**Carboxylic ester hydrolase (LOC100050685), Equus caballus**

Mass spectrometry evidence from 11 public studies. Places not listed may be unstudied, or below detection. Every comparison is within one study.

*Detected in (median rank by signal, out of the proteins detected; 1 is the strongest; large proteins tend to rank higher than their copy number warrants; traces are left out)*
• uterine fluid; no. 6 of 360 (1 study)
• common digital extensor tendon; no. 37 of 3800 (1 study)
• deep digital flexor tendon; no. 43 of 3900 (1 study)
• right atrium; no. 40 of 3000 (1 study)
• superficial digital flexor tendon; no. 54 of 4600 (1 study)
• endometrium; no. 43 of 2000 (1 study)
• blood plasma; no. 11 of 91 (1 study)
• left atrium; no. 63 of 2800 (2 studies, 44 to 82)
• articular cartilage; no. 97 of 3000 (1 study)
• left ventricle; no. 99 of 2700 (1 study)
• synovial fluid; no. 61 of 420 (2 studies, 8 to 110)
• blood serum; no. 35 of 110 (1 study)
• seminal plasma; no. 160 of 550 (1 study)

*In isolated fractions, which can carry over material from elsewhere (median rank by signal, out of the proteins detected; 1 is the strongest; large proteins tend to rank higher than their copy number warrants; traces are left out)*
• blood plasma, depleted of abundant proteins; no. 6 of 930 (1 study)

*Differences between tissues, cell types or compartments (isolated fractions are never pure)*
• Equus caballus; superficial digital flexor tendon vs common digital extensor tendon: 1.6x lower (n=19)